== VPS21 – Rab family GTPase, Candida albicans ==

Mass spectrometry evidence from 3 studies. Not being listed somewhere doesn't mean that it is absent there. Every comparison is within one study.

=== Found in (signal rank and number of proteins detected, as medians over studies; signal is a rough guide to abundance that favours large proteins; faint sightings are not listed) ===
cultured cells | rank 1500 of 3800 (2 studies, 1200 to 1800)
bone marrow-derived macrophages (Mus musculus with Candida albicans) | rank 3200 of 9300 (1 study)

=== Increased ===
Lee medium vs YNB minimal medium [Candida albicans SC5314 cells]: 1.9× (n=4)